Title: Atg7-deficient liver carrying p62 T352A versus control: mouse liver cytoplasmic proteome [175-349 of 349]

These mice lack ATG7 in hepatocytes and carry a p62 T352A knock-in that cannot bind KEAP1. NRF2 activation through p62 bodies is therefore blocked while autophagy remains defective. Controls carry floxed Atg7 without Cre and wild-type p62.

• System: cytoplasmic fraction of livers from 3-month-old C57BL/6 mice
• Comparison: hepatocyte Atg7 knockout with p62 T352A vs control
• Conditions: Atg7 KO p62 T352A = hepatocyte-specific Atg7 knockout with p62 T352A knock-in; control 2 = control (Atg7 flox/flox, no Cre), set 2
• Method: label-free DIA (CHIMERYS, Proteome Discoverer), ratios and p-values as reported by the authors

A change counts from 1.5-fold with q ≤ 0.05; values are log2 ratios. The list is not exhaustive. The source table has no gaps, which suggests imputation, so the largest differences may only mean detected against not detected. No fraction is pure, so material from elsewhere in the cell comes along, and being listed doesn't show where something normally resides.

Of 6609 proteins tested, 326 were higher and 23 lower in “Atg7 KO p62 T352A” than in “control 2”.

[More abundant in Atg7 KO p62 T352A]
• Phosphatidate cytidylyltransferase 2 (Cds2)  +1.2
• Serum paraoxonase/lactonase 3 (Pon3)  +1.2
• 6-phosphogluconate dehydrogenase, decarboxylating (Pgd)  +1.2
• ERO1-like protein alpha (Ero1a)  +1.2
• Zinc finger CCCH-type antiviral protein 1 (Zc3hav1)  +1.2
• Endoplasmic reticulum resident protein 29 (Erp29)  +1.2
• Rhomboid-related protein 4 (Rhbdd1)  +1.2
• CAAX prenyl protease 1 homolog (Zmpste24)  +1.2
• Transmembrane protein 168 (Tmem168)  +1.1
• Chitinase domain-containing protein 1 (Chid1)  +1.1
• Protein O-glucosyltransferase 1 (Poglut1)  +1.1
• 3-ketodihydrosphingosine reductase (Kdsr)  +1.1
• UDP-glucose 6-dehydrogenase (Ugdh)  +1.1
• Stromal cell-derived factor 2 (Sdf2)  +1.1
• Prenylated Rab acceptor protein 1 (Rabac1)  +1.1
• Inactive C-alpha-formylglycine-generating enzyme 2 (Sumf2)  +1.1
• Thioredoxin reductase 3 (Txnrd3)  +1.1
• Biogenesis of lysosome-related organelles complex 1 subunit 3 (Bloc1s3)  +1.1
• LRP chaperone MESD (Mesd)  +1.1
• Glycoprotein-N-acetylgalactosamine 3-beta-galactosyltransferase 1 (C1galt1)  +1.1
• LIM domain and actin-binding protein 1 (Lima1)  +1.1
• Galectin-3-binding protein (Lgals3bp)  +1.1
• Dolichyl pyrophosphate Glc1Man9GlcNAc2 alpha-1,3-glucosyltransferase (Alg8)  +1.1
• Protein O-mannosyl-transferase TMEM260 (Tmem260)  +1.1
• Protein CLN8 (Cln8)  +1.1
• CDP-diacylglycerol--inositol 3-phosphatidyltransferase (Cdipt)  +1.1
• Derlin-1 (Derl1)  +1.1
• Ectonucleoside triphosphate diphosphohydrolase 5 (Entpd5)  +1.1
• Protein canopy homolog 4 (Cnpy4)  +1.1
• GDP-fucose protein O-fucosyltransferase 1 (Pofut1)  +1.1
• Adipocyte plasma membrane-associated protein (Apmap)  +1.1
• Cytochrome P450 20A1 (Cyp20a1)  +1.1
• Reticulophagy regulator 2 (Retreg2)  +1.0
• ER lumen protein-retaining receptor 1 (Kdelr1)  +1.0
• Hemopexin (Hpx)  +1.0
• ADP-dependent glucokinase (Adpgk)  +1.0
• Peroxisomal membrane protein 4 (Pxmp4)  +1.0
• ER degradation-enhancing alpha-mannosidase-like protein 3 (Edem3)  +1.0
• RUS family member 1 (Rusf1)  +1.0
• 1-acyl-sn-glycerol-3-phosphate acyltransferase gamma (Agpat3)  +1.0
• Phosphoacetylglucosamine mutase (Pgm3)  +1.0
• Very-long-chain (3R)-3-hydroxyacyl-CoA dehydratase 2 (Hacd2)  +1.0
• Selenoprotein F (Selenof)  +1.0
• Beclin-1 (Becn1)  +1.0
• Receptor expression-enhancing protein 5 (Reep5)  +1.0
• MAPK regulated corepressor interacting protein 2 (Mcrip2)  +1.0
• Atlastin-3 (Atl3)  +1.0
• Vesicle transport protein GOT1B (Golt1b)  +1.0
• Sarcoplasmic/endoplasmic reticulum calcium ATPase 2 (Atp2a2)  +1.0
• cAMP-dependent protein kinase catalytic subunit beta (Prkacb)  +1.0
• Death-associated protein 1 (Dap)  +1.0
• Torsin-1A-interacting protein 2 (Tor1aip2)  +1.0
• Jupiter microtubule associated homolog 2 (Jpt2)  +1.0
• Myeloid-derived growth factor (Mydgf)  +1.0
• Transthyretin (Ttr)  +0.9
• Protein YIPF4 (Yipf4)  +0.9
• 5'(3')-deoxyribonucleotidase, cytosolic type (Nt5c)  +0.9
• Phosphatidylinositol-3-phosphatase SAC1 (Sacm1l)  +0.9
• Dephospho-CoA kinase domain-containing protein (Dcakd)  +0.9
• Ras-related protein Rab-6A (Rab6a)  +0.9
• Tubulin-specific chaperone cofactor E-like protein (Tbcel)  +0.9
• UDP-glucose:glycoprotein glucosyltransferase 1 (Uggt1)  +0.9
• Shootin-1 (Shtn1)  +0.9
• Membrane-bound acylglycerophosphatidylinositol O-acyltransferase MBOAT7 (Mboat7)  +0.9
• Peroxiredoxin-4 (Prdx4)  +0.9
• F-box only protein 6 (Fbxo6)  +0.9
• BLOC-1-related complex subunit 5 (Borcs5)  +0.9
• Rho GTPase-activating protein 1 (Arhgap1)  +0.9
• Dolichyl-phosphate beta-glucosyltransferase (Alg5)  +0.9
• N-alpha-acetyltransferase 30 (Naa30)  +0.9
• Thymidylate kinase (Dtymk)  +0.9
• Alpha-1,3/1,6-mannosyltransferase ALG2 (Alg2)  +0.9
• Long-chain fatty acid transport protein 4 (Slc27a4)  +0.9
• Glucosidase 2 subunit beta (Prkcsh)  +0.9
• Peroxisomal membrane protein 11C (Pex11g)  +0.9
• Zinc transporter ZIP11 (Slc39a11)  +0.9
• Neutral alpha-glucosidase AB (Ganab)  +0.9
• Very-long-chain (3R)-3-hydroxyacyl-CoA dehydratase 3 (Hacd3)  +0.9
• Ufm1-specific protease 2 (Ufsp2)  +0.9
• Formylglycine-generating enzyme (Sumf1)  +0.9
• Neuferricin (Cyb5d2)  +0.9
• Derlin-2 (Derl2)  +0.9
• UDP-glucuronosyltransferase 1A9 (Ugt1a9)  +0.9
• Thioredoxin-related transmembrane protein 1 (Tmx1)  +0.9
• GPI-anchor transamidase component PIGS (Pigs)  +0.9
• GPI-anchor transamidase component PIGU (Pigu)  +0.9
• Microsomal triglyceride transfer protein large subunit (Mttp)  +0.9
• BAG family molecular chaperone regulator 1 (Bag1)  +0.9
• Coiled-coil-helix-coiled-coil-helix domain-containing protein 2 (Chchd2)  +0.9
• Immunity-related GTPase family M protein 1 (Irgm1)  +0.9
• Torsin-1A (Tor1a)  +0.9
• Small COPII coat GTPase SAR1B (Sar1b)  +0.9
• Alpha-methylacyl-CoA racemase (Amacr)  +0.9
• Ubiquilin-2 (Ubqln2)  +0.8
• Guanine nucleotide-exchange factor SEC12 (Preb)  +0.8
• Vesicle-trafficking protein SEC22b (Sec22b)  +0.8
• Peroxisomal bifunctional enzyme (Ehhadh)  +0.8
• Protein odr-4 homolog (Odr4)  +0.8
• Membrane-associated progesterone receptor component 2 (Pgrmc2)  +0.8
• PRA1 family protein 3 (Arl6ip5)  +0.8
• Transmembrane protein 135 (Tmem135)  +0.8
• Arfaptin-1 (Arfip1)  +0.8
• Serine palmitoyltransferase 2 (Sptlc2)  +0.8
• Ceruloplasmin (Cp)  +0.8
• Transmembrane 9 superfamily member 4 (Tm9sf4)  +0.8
• Vitamin K epoxide reductase complex subunit 1-like protein 1 (Vkorc1l1)  +0.8
• Protein disulfide isomerase Creld1 (Creld1)  +0.8
• Protein CDV3 (Cdv3)  +0.8
• Glutathione S-transferase Mu 4 (Gstm4)  +0.8
• Vesicle transport protein USE1 (Use1)  +0.8
• Alpha-mannosidase 2 (Man2a1)  +0.8
• Thioredoxin domain-containing protein 12 (Txndc12)  +0.8
• Dol-P-Man:Man(5)GlcNAc(2)-PP-Dol alpha-1,3-mannosyltransferase (Alg3)  +0.8
• Lysocardiolipin acyltransferase 1 (Lclat1)  +0.8
• Centromere/kinetochore protein zw10 homolog (Zw10)  +0.8
• Aldehyde dehydrogenase, cytosolic 1 (Aldh1a7)  +0.8
• Lipid scramblase CLPTM1L (Clptm1l)  +0.8
• Protein canopy homolog 2 (Cnpy2)  +0.8
• Syntaxin-5 (Stx5)  +0.8
• Thioredoxin-related transmembrane protein 2 (Tmx2)  +0.8
• Dual specificity mitogen-activated protein kinase kinase 1 (Map2k1)  +0.8
• Vacuolar ATPase assembly protein VMA22 (Vma22)  +0.8
• Peroxisomal multifunctional enzyme type 2 (Hsd17b4)  +0.8
• B-cell receptor-associated protein 31 (Bcap31)  +0.8
• Dehydrogenase/reductase SDR family member 7B (Dhrs7b)  +0.8
• Dual specificity mitogen-activated protein kinase kinase 4 (Map2k4)  +0.8
• Cytosolic iron-sulfur assembly component 2A (Ciao2a)  +0.8
• H-2 class I histocompatibility antigen, Q10 alpha chain (H2-Q10)  +0.8
• Nucleosome assembly protein 1-like 1 (Nap1l1)  +0.8
• Unconventional myosin-IXb (Myo9b)  +0.7
• GDH/6PGL endoplasmic bifunctional protein (H6pd)  +0.7
• Ubiquitin-conjugating enzyme E2 J1 (Ube2j1)  +0.7
• La-related protein 4 (Larp4)  +0.7
• Mannose-P-dolichol utilization defect 1 protein (Mpdu1)  +0.7
• Protein YIF1A (Yif1a)  +0.7
• Transmembrane 9 superfamily member 3 (Tm9sf3)  +0.7
• Dolichol-phosphate mannosyltransferase subunit 1 (Dpm1)  +0.7
• Lysophospholipid acyltransferase 5 (Lpcat3)  +0.7
• Chloride channel CLIC-like protein 1 (Clcc1)  +0.7
• Zinc-alpha-2-glycoprotein (Azgp1)  +0.7
• Mannose-6-phosphate isomerase (Mpi)  +0.7
• Membrane-associated progesterone receptor component 1 (Pgrmc1)  +0.7
• GPI-anchor transamidase (Pigk)  +0.7
• Cyclin-dependent kinase 6 (Cdk6)  +0.7
• Cytochrome P450 2D10 (Cyp2d10)  +0.7
• Lamina-associated polypeptide 2, isoforms beta/delta/epsilon/gamma (Tmpo)  +0.7
• Synaptosomal-associated protein 29 (Snap29)  +0.7
• CLIP-associating protein 1 (Clasp1)  +0.7
• Peroxisomal sarcosine oxidase (Pipox)  +0.7
• ATPase GET3 (Get3)  +0.7
• Xanthine dehydrogenase/oxidase (Xdh)  +0.7
• Sec1 family domain-containing protein 2 (Scfd2)  +0.7
• Multiple coagulation factor deficiency protein 2 homolog (Mcfd2)  +0.7
• Lipase maturation factor 1 (Lmf1)  +0.7
• Golgi to ER traffic protein 4 homolog (Get4)  +0.7
• Iodotyrosine deiodinase 1 (Iyd)  +0.7
• cGMP-inhibited 3',5'-cyclic phosphodiesterase 3B (Pde3b)  +0.7
• Peptidyl-prolyl cis-trans isomerase B (Ppib)  +0.6
• Aspartyl/asparaginyl beta-hydroxylase (Asph)  +0.6
• Protein-L-isoaspartate(D-aspartate) O-methyltransferase (Pcmt1)  +0.6
• Protein arginine N-methyltransferase 5 (Prmt5)  +0.6
• Trimeric intracellular cation channel type B (Tmem38b)  +0.6
• Peflin (Pef1)  +0.6
• TBC1 domain family member 17 (Tbc1d17)  +0.6
• Cytochrome b5 (Cyb5a)  +0.6
• Sec1 family domain-containing protein 1 (Scfd1)  +0.6
• Probable cytosolic iron-sulfur protein assembly protein CIAO1 (Ciao1)  +0.6
• TBC1 domain family member 15 (Tbc1d15)  +0.6
• ADP-ribosylation factor 4 (Arf4)  +0.6
• Microtubule-associated protein RP/EB family member 3 (Mapre3)  +0.6
• Gamma-soluble NSF attachment protein (Napg)  +0.6
• N-terminal kinase-like protein (Scyl1)  +0.6
• Cathepsin D (Ctsd)  +0.6
• Dolichol kinase (Dolk)  +0.6
• Thioredoxin domain-containing protein 5 (Txndc5)  +0.6